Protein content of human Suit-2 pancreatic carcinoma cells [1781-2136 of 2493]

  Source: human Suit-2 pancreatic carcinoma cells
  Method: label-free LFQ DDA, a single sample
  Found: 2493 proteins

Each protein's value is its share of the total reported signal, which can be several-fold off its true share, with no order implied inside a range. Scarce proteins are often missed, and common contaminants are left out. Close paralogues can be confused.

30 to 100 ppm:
AGFG1 (Arf-GAP domain and FG repeat-containing protein 1); AGK (Acylglycerol kinase, mitochondrial); AP3M1 (AP-3 complex subunit mu-1); APPL1 (DCC-interacting protein 13-alpha); ARL8A (ADP-ribosylation factor-like protein 8A); ATG3 (Ubiquitin-like-conjugating enzyme ATG3); ATM (Serine-protein kinase ATM); ATP6V1E1 (V-type proton ATPase subunit E 1); ATP6V1G1 (V-type proton ATPase subunit G 1); BAIAP2L1 (BAR/IMD domain-containing adapter protein 2-like 1).
BCAP29 (B-cell receptor-associated protein 29); BYSL (Bystin); CCDC50 (Coiled-coil domain-containing protein 50); CEP55 (Centrosomal protein of 55 kDa); CLIP1 (CAP-Gly domain-containing linker protein 1); CPSF3 (Cleavage and polyadenylation specificity factor subunit 3); CTSC (Dipeptidyl peptidase 1); CUTA (Protein CutA); CYB5A (Cytochrome b5); EEF1A2 (Elongation factor 1-alpha 2).
HMGN3 (High mobility group nucleosome-binding domain-containing protein 3); HSD17B11 (Estradiol 17-beta-dehydrogenase 11); IDI1 (Isopentenyl-diphosphate Delta-isomerase 1); IPO8 (Importin-8); ISOC2 (Isochorismatase domain-containing protein 2); MPHOSPH10 (U3 small nucleolar ribonucleoprotein protein MPP10); MRPL3 (Large ribosomal subunit protein uL3m); MRPS22 (Small ribosomal subunit protein mS22); MRPS9 (Small ribosomal subunit protein uS9m); NDE1 (Nuclear distribution protein nudE homolog 1).
NDUFS2 (NADH dehydrogenase [ubiquinone] iron-sulfur protein 2, mitochondrial); NIFK (MKI67 FHA domain-interacting nucleolar phosphoprotein); NOC3L (Nucleolar complex protein 3 homolog); NTMT1 (N-terminal Xaa-Pro-Lys N-methyltransferase 1); NUDCD2 (NudC domain-containing protein 2); OGT (UDP-N-acetylglucosamine--peptide N-acetylglucosaminyltransferase 110 kDa subunit); PELO (Protein pelota homolog); PIH1D1 (PIH1 domain-containing protein 1); PIN4 (Peptidyl-prolyl cis-trans isomerase NIMA-interacting 4); POLDIP2 (Polymerase delta-interacting protein 2).
POLR1A (DNA-directed RNA polymerase I subunit RPA1); PPIE (Peptidyl-prolyl cis-trans isomerase E); PRKAG1 (5'-AMP-activated protein kinase subunit gamma-1); PRKRA (Interferon-inducible double-stranded RNA-dependent protein kinase activator A); PSMF1 (Proteasome inhibitor PI31 subunit); RAB18 (Ras-related protein Rab-18); RNASET2 (Ribonuclease T2); SEC16A (Protein transport protein Sec16A); SEPHS1 (Selenide, water dikinase 1); SH3GLB2 (Endophilin-B2).
SLC25A22 (Mitochondrial glutamate carrier 1); SRA1 (Steroid receptor RNA activator 1); STUB1 (E3 ubiquitin-protein ligase CHIP); SYNJ2 (Synaptojanin-2); TCF25 (Ribosome quality control complex subunit TCF25); TGOLN2 (Trans-Golgi network integral membrane protein 2); TRIR (Telomerase RNA component interacting RNase); TRMT112 (Multifunctional methyltransferase subunit TRM112-like protein); UFC1 (Ubiquitin-fold modifier-conjugating enzyme 1); UFM1 (Ubiquitin-fold modifier 1).
UROD (Uroporphyrinogen decarboxylase); WDR36 (WD repeat-containing protein 36).

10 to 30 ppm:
AARSD1 (Alanyl-tRNA editing protein Aarsd1); ABCF3 (ATP-binding cassette sub-family F member 3); ABI1 (Abl interactor 1); ADD3 (Gamma-adducin); ADISSP (Adipose-secreted signaling protein); AFAP1L2 (Actin filament-associated protein 1-like 2); AKAP1 (A-kinase anchor protein 1, mitochondrial); ANAPC7 (Anaphase-promoting complex subunit 7); ANK1 (Ankyrin-1); AP2S1 (AP-2 complex subunit sigma); APOL2 (Apolipoprotein L2); APP (Amyloid-beta precursor protein); ARFGAP1 (ADP-ribosylation factor GTPase-activating protein 1); ARFGEF1 (Brefeldin A-inhibited guanine nucleotide-exchange protein 1); ARHGEF12 (Rho guanine nucleotide exchange factor 12); ARL1 (ADP-ribosylation factor-like protein 1); ARL3 (ADP-ribosylation factor-like protein 3); ASL (Argininosuccinate lyase); ATP6V0D1 (V-type proton ATPase subunit d 1); BAIAP2 (BAR/IMD domain-containing adapter protein 2); BAX (Apoptosis regulator BAX); BUD31 (Protein BUD31 homolog); C11orf54 (Ester hydrolase C11orf54); CASK (Peripheral plasma membrane protein CASK).
CDK2 (Cyclin-dependent kinase 2); CDK5 (Cyclin-dependent kinase 5); CEBPZ (CCAAT/enhancer-binding protein zeta); CFDP1 (Craniofacial development protein 1); CHMP1A (Charged multivesicular body protein 1a); CHP1 (Calcineurin B homologous protein 1); CIAO1 (Probable cytosolic iron-sulfur protein assembly protein CIAO1); CIAO2B (Cytosolic iron-sulfur assembly component 2B); CLIP2 (CAP-Gly domain-containing linker protein 2); CLPX (ATP-dependent clpX-like chaperone, mitochondrial); CMAS (N-acylneuraminate cytidylyltransferase); COLGALT1 (Procollagen galactosyltransferase 1); CPOX (Oxygen-dependent coproporphyrinogen-III oxidase, mitochondrial); CPSF7 (Cleavage and polyadenylation specificity factor subunit 7); CST1/CST4 (Cystatin-SN); CUL2 (Cullin-2); CUL3 (Cullin-3); CUL4B (Cullin-4B); CYP51A1 (Lanosterol 14-alpha demethylase); DCAF13 (DDB1- and CUL4-associated factor 13); DCTN3 (Dynactin subunit 3); DCTPP1 (dCTP pyrophosphatase 1); DCXR (L-xylulose reductase); DDX20 (Probable ATP-dependent RNA helicase DDX20).
DDX24 (ATP-dependent RNA helicase DDX24); DDX47 (Probable ATP-dependent RNA helicase DDX47); DERA (Deoxyribose-phosphate aldolase); DHCR7 (7-dehydrocholesterol reductase); DHPS (Deoxyhypusine synthase); DLG1 (Disks large homolog 1); DNAJC13 (DnaJ homolog subfamily C member 13); DNAJC2 (DnaJ homolog subfamily C member 2); DNTTIP2 (Deoxynucleotidyltransferase terminal-interacting protein 2); DOCK7 (Dedicator of cytokinesis protein 7); DPY30 (Protein dpy-30 homolog); DRAP1 (Dr1-associated corepressor); DUSP3 (Dual specificity protein phosphatase 3); EIF2B2 (Translation initiation factor eIF2B subunit beta); EIF2B4 (Translation initiation factor eIF2B subunit delta); EIF4E2 (Eukaryotic translation initiation factor 4E type 2); ELAC2 (Zinc phosphodiesterase ELAC protein 2); EMC8 (ER membrane protein complex subunit 8); EMG1 (Ribosomal RNA small subunit methyltransferase NEP1); ERLIN1 (Erlin-1); EXOSC1 (Exosome complex component CSL4); FAHD2A/FAHD2B (Oxaloacetate tautomerase FAHD2A, mitochondrial); FAM107B (Protein FAM107B); FAM114A1 (Protein NOXP20).
FAM136A (Protein FAM136A); FAM98B (Protein FAM98B); FDPS (Farnesyl pyrophosphate synthase); FIP1L1 (Pre-mRNA 3'-end-processing factor FIP1); FOXL2 (Forkhead box protein L2); FTO (Alpha-ketoglutarate-dependent dioxygenase FTO); GALNT2 (Polypeptide N-acetylgalactosaminyltransferase 2); GAPVD1 (GTPase-activating protein and VPS9 domain-containing protein 1); GBF1 (Golgi-specific brefeldin A-resistance guanine nucleotide exchange factor 1); GCSH (Glycine cleavage system H protein, mitochondrial); GEMIN4 (Gem-associated protein 4); GGH (Gamma-glutamyl hydrolase); GIGYF2 (GRB10-interacting GYF protein 2); GIT1 (ARF GTPase-activating protein GIT1); GLB1 (Beta-galactosidase); GLRX (Glutaredoxin-1); GLRX5 (Glutaredoxin-related protein 5, mitochondrial); GNA11 (Guanine nucleotide-binding protein subunit alpha-11); GNL1 (Guanine nucleotide-binding protein-like 1); GOPC (Golgi-associated PDZ and coiled-coil motif-containing protein); GPHN (Gephyrin); GSDMD (Gasdermin-D); GTF3C5 (General transcription factor 3C polypeptide 5); GTPBP4 (GTP-binding protein 4).
HAGH (Hydroxyacylglutathione hydrolase, mitochondrial); HEBP2 (Heme-binding protein 2); HELLS (Lymphoid-specific helicase); HEXA (Beta-hexosaminidase subunit alpha); HLTF (Helicase-like transcription factor); HMBS (Porphobilinogen deaminase); HP1BP3 (Heterochromatin protein 1-binding protein 3); HSPA12A (Heat shock 70 kDa protein 12A); HSPA14 (Heat shock 70 kDa protein 14); HTATSF1 (17S U2 SnRNP complex component HTATSF1); IDH3G (Isocitrate dehydrogenase [NAD] subunit gamma, mitochondrial); IGBP1 (Immunoglobulin-binding protein 1); ILKAP (Integrin-linked kinase-associated serine/threonine phosphatase 2C); ITPA (Inosine triphosphate pyrophosphatase); ITPK1 (Inositol-tetrakisphosphate 1-kinase); KDM3B (Lysine-specific demethylase 3B); KIF11 (Kinesin-like protein KIF11); KIF2A (Kinesin-like protein KIF2A); LAMC1 (Laminin subunit gamma-1); LARP4B (La-related protein 4B); LAS1L (Ribosomal biogenesis protein LAS1L); LIG1 (DNA ligase 1); LNPEP (Leucyl-cystinyl aminopeptidase); LPCAT2 (Lysophosphatidylcholine acyltransferase 2).
LRBA (Lipopolysaccharide-responsive and beige-like anchor protein); LSM14A (Protein LSM14 homolog A); MAK16 (Protein MAK16 homolog); MAP1B (Microtubule-associated protein 1B); MAPRE2 (Microtubule-associated protein RP/EB family member 2); MCU (Calcium uniporter protein, mitochondrial); ME3 (NADP-dependent malic enzyme, mitochondrial); MEMO1 (Protein MEMO1); MMP7 (Matrilysin); MRPL17 (Large ribosomal subunit protein bL17m); MRPL19 (Large ribosomal subunit protein bL19m); MRPL24 (Large ribosomal subunit protein uL24m); MRPL27 (Large ribosomal subunit protein bL27m); MRPL37 (Large ribosomal subunit protein mL37); MRPL38 (Large ribosomal subunit protein mL38); MRPL39 (Large ribosomal subunit protein mL39); MRPL4 (Large ribosomal subunit protein uL4m); MRPL45 (Large ribosomal subunit protein mL45); MRPL47 (Large ribosomal subunit protein uL29m); MRPL49 (Large ribosomal subunit protein mL49); MRPS17 (Small ribosomal subunit protein uS17m); MRPS25 (Small ribosomal subunit protein mS25); MRPS34 (Small ribosomal subunit protein mS34); MTX2 (Metaxin-2).
MYADM (Myeloid-associated differentiation marker); NAA25 (N-alpha-acetyltransferase 25, NatB auxiliary subunit); NAGK (N-acetyl-D-glucosamine kinase); NCOA5 (Nuclear receptor coactivator 5); NDRG1 (Protein NDRG1); NDUFA10 (NADH dehydrogenase [ubiquinone] 1 alpha subcomplex subunit 10, mitochondrial); NDUFB4 (NADH dehydrogenase [ubiquinone] 1 beta subcomplex subunit 4); NDUFS7 (NADH dehydrogenase [ubiquinone] iron-sulfur protein 7, mitochondrial); NDUFV3 (NADH dehydrogenase [ubiquinone] flavoprotein 3, mitochondrial); NELFA (Negative elongation factor A); NELFB (Negative elongation factor B); NHLRC2 (NHL repeat-containing protein 2); NIF3L1 (NIF3-like protein 1); NMD3 (60S ribosomal export protein NMD3); NOL6 (Nucleolar protein 6); NOL9 (Polynucleotide 5'-hydroxyl-kinase NOL9); NPTN (Neuroplastin); NSDHL (Sterol-4-alpha-carboxylate 3-dehydrogenase, decarboxylating); NUDT1 (Oxidized purine nucleoside triphosphate hydrolase); NUP133 (Nuclear pore complex protein Nup133); NUP160 (Nuclear pore complex protein Nup160); NUP37 (Nucleoporin Nup37); NUP43 (Nucleoporin Nup43); NUP54 (Nucleoporin p54).
OAS3 (2'-5'-oligoadenylate synthase 3); OGA (Protein O-GlcNAcase); OGFOD1 (Prolyl 3-hydroxylase OGFOD1); OGFR (Opioid growth factor receptor); OXSR1 (Serine/threonine-protein kinase OSR1); P4HA1 (Prolyl 4-hydroxylase subunit alpha-1); PAPOLA (Poly(A) polymerase alpha); PARD6B (Partitioning defective 6 homolog beta); PARVA (Alpha-parvin); PDCD11 (Protein RRP5 homolog); PDCL3 (Phosducin-like protein 3); PEA15 (Astrocytic phosphoprotein PEA-15); PGM3 (Phosphoacetylglucosamine mutase); PGP (Glycerol-3-phosphate phosphatase); PKP3 (Plakophilin-3); PLBD1 (Phospholipase B-like 1); PLCB3 (1-phosphatidylinositol 4,5-bisphosphate phosphodiesterase beta-3); PLOD3 (Multifunctional procollagen lysine hydroxylase and glycosyltransferase LH3); PM20D2 (Xaa-Arg dipeptidase); POLR1C (DNA-directed RNA polymerases I and III subunit RPAC1); POLR2A (DNA-directed RNA polymerase II subunit RPB1); POLR2C (DNA-directed RNA polymerase II subunit RPB3); PPFIA1 (Liprin-alpha-1); PRKAB1 (5'-AMP-activated protein kinase subunit beta-1).
PRPF31 (U4/U6 small nuclear ribonucleoprotein Prp31); PRPS2 (Ribose-phosphate pyrophosphokinase 2); PRPSAP1 (Phosphoribosyl pyrophosphate synthase-associated protein 1); PSMB10 (Proteasome subunit beta type-10); PSME3IP1 (PSME3-interacting protein); PTGES2 (Prostaglandin E synthase 2); PTK2 (Focal adhesion kinase 1); PUM1 (Pumilio homolog 1); PUM3 (Pumilio homolog 3); PURB (Transcriptional regulator protein Pur-beta); QKI (KH domain-containing RNA-binding protein QKI); QTRT1 (Queuine tRNA-ribosyltransferase catalytic subunit 1); RAB32 (Ras-related protein Rab-32); RAB34 (Ras-related protein Rab-34); RAB35 (Ras-related protein Rab-35); RACGAP1 (Rac GTPase-activating protein 1); RAI14 (Ankycorbin); RAP2B/RAP2A (Ras-related protein Rap-2b); RBM10 (RNA-binding protein 10); RBM15 (RNA-binding protein 15); RBM17 (Splicing factor 45); RBM26 (RNA-binding protein 26); RCN2 (Reticulocalbin-2); RDH11 (Retinol dehydrogenase 11).
RHOT2 (Mitochondrial Rho GTPase 2); RNF114 (E3 ubiquitin-protein ligase RNF114); RNF2 (E3 ubiquitin-protein ligase RING2); RNF214 (RING finger protein 214); RPE (Ribulose-phosphate 3-epimerase); RPP30 (Ribonuclease P protein subunit p30); RPS6KA3 (Ribosomal protein S6 kinase alpha-3); RRAS (Ras-related protein R-Ras); RRP9 (U3 small nucleolar RNA-interacting protein 2); RTF1 (RNA polymerase-associated protein RTF1 homolog); RTF2 (Replication termination factor 2); SACM1L (Phosphatidylinositol-3-phosphatase SAC1); SAFB2 (Scaffold attachment factor B2); SCAF4 (SR-related and CTD-associated factor 4); SCARB2 (Lysosome membrane protein 2); SCRIB (Protein scribble homolog); SEC11A (Signal peptidase complex catalytic subunit SEC11A); SEC24D (Protein transport protein Sec24D); SGPL1 (Sphingosine-1-phosphate lyase 1); SH3GLB1 (Endophilin-B1); SHC1 (SHC-transforming protein 1); SKIC8 (Superkiller complex protein 8); SMARCA1 (SWI/SNF-related matrix-associated actin-dependent regulator of chromatin subfamily A member 1); SP100 (Nuclear autoantigen Sp-100).
SPART (Spartin); SPATS2 (Spermatogenesis-associated serine-rich protein 2); SPC24 (Kinetochore protein Spc24); SPCS3 (Signal peptidase complex subunit 3); SRP54 (Signal recognition particle subunit SRP54); STK39 (STE20/SPS1-related proline-alanine-rich protein kinase); STRN (Striatin); STRN3 (Striatin-3); STXBP3 (Syntaxin-binding protein 3); SYAP1 (Synapse-associated protein 1); TAPBP (Tapasin); TBL3 (Transducin beta-like protein 3); TFCP2 (Alpha-globin transcription factor CP2); THOC6 (THO complex subunit 6); TIMM8A (Mitochondrial import inner membrane translocase subunit Tim8 A); TK1 (Thymidine kinase, cytosolic); TMA16 (Translation machinery-associated protein 16); TMCO1 (Calcium load-activated calcium channel); TMEM165 (Putative divalent cation/proton antiporter TMEM165); TMT1A (Thiol S-methyltransferase TMT1A); TNKS1BP1 (182 kDa tankyrase-1-binding protein); TOMM5 (Mitochondrial import receptor subunit TOM5 homolog); TRAPPC3 (Trafficking protein particle complex subunit 3); TRIO (Triple functional domain protein).
TRIP10 (Cdc42-interacting protein 4); TRMT1 (tRNA (guanine(26)-N(2))-dimethyltransferase); TSG101 (Tumor susceptibility gene 101 protein); TXNDC9 (Thioredoxin domain-containing protein 9); UBA5 (Ubiquitin-like modifier-activating enzyme 5); UBAP2 (Ubiquitin-associated protein 2); UBE4A (Ubiquitin conjugation factor E4 A); UBXN1 (UBX domain-containing protein 1); UBXN4 (UBX domain-containing protein 4); UNC45A (Protein unc-45 homolog A); UQCC1 (Ubiquinol-cytochrome c reductase complex assembly factor 1); USP15 (Ubiquitin carboxyl-terminal hydrolase 15); USP39 (Ubiquitin carboxyl-terminal hydrolase 39); UTP14A (U3 small nucleolar RNA-associated protein 14 homolog A); UTP15 (U3 small nucleolar RNA-associated protein 15 homolog); VNN1 (Pantetheinase); VPS26B (Vacuolar protein sorting-associated protein 26B); WASHC5 (WASH complex subunit 5); WDHD1 (WD repeat and HMG-box DNA-binding protein 1); WDR55 (WD repeat-containing protein 55); WDR75 (WD repeat-containing protein 75); WNK1 (Serine/threonine-protein kinase WNK1); XRCC1 (DNA repair protein XRCC1); YARS2 (Tyrosine--tRNA ligase, mitochondrial).
YTHDC1 (YTH domain-containing protein 1); ZC3H18 (Zinc finger CCCH domain-containing protein 18); ZC3H4 (Zinc finger CCCH domain-containing protein 4); ZC3HAV1L (Zinc finger CCCH-type antiviral protein 1-like); ZFPL1 (Zinc finger protein-like 1); ZPR1 (Zinc finger protein ZPR1).